Title: npepl1 – Aminopeptidase-like 1, Danio rerio

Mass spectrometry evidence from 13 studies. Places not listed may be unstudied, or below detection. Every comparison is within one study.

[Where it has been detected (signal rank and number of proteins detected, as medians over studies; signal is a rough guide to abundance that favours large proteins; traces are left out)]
- testis [#100 of 1100 (1 study)]
- PAC2 cells [#510 of 6400 (1 study)]
- sperm [#500 of 4700 (1 study)]
- larva [#730 of 3700 (2 studies, 720 to 740)]
- ventricle [#890 of 5000 (1 study)]
- liver [#980 of 5200 (1 study)]
- atrium [#1100 of 5300 (1 study)]
- eye [#770 of 2700 (1 study)]
- gastrointestinal tract [#800 of 1700 (1 study)]
- heart [#770 of 1200 (1 study)]
- embryo [#900 of 1500 (1 study)]
- larval trunk [#2000 of 5700 (1 study)]
- endothelial cells [#1300 of 2000 (1 study)]